# ZMO0472 (RpsU-divergently transcribed protein) in Zymomonas mobilis

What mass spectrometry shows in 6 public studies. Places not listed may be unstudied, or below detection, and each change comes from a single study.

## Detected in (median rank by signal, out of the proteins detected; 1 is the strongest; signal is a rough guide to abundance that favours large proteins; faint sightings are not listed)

- cultured cells | #810 of 1600 (4 studies, 540 to 860)

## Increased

- cell pellets of Zymomonas mobilis ZM4 expressing Caulobacter crescentus glycosyl hydrolase GH3; cellobiose-adapted growth vs glucose growth: 1.5-fold (n=3)
- extracellular fraction (culture supernatant) of Zymomonas mobilis ZM4 expressing Caulobacter crescentus glycosyl hydrolase GH3; cellobiose-adapted growth vs glucose growth: 2.1-fold (n=3)
- Zymomonas mobilis ZM4 cells grown in rich medium with glucose; aerobic vs anaerobic growth, rich medium, stationary phase: 1.7-fold (n=3)
- Zymomonas mobilis ZM4 cultures grown anaerobically; 50% hydrolysate vs minimal medium: 1.9-fold (n=3)
- Zymomonas mobilis ZM4 cultures grown anaerobically; 100% hydrolysate vs minimal medium: 2.6-fold (n=3)